Title: ekl-1 (Tudor domain-containing protein), Caenorhabditis elegans [Q19731]

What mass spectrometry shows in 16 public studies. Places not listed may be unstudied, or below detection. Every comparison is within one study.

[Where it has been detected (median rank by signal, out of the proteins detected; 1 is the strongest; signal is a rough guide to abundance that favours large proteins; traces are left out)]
- gonad | rank 1200 of 2700 (1 study)
- young adult | rank 2100 of 5400 (1 study)
- whole animal | rank 2500 of 5000 (3 studies, 1600 to 2600)
- whole organism | rank 2400 of 3800 (5 studies, 820 to 2700)
- whole body | rank 3000 of 5200 (2 studies, 2700 to 3200)

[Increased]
- single whole adult Caenorhabditis elegans worms | adult day 10 vs adult day 5 | quantified only in Day 10 (n=10)
- insoluble fraction of lysate from non-synchronized hsp-17 deletion Caenorhabditis elegans heated at 37 °C | added Sip1 vs no added chaperone | 1.8× (n=4)

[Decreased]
- whole L1 larvae of Caenorhabditis elegans lin-52(n771) mutants | UV-B (60 mJ/cm2, 6 h) vs mock treatment | 1.6× (n=5)

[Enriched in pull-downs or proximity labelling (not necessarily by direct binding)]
- streptavidin pull-downs of biotinylated proteins from whole Caenorhabditis elegans animals | DAF-16::TurboID pull-down vs control line pull-down, wild-type background | 26× (n=3)
- antiserum co-immunoprecipitations from lysate of mixed-stage Caenorhabditis elegans worms | Hsp16.2 pull-down vs pre-immune serum control, at 37 °C | quantified only in Hsp16.2 37 °C (n=3)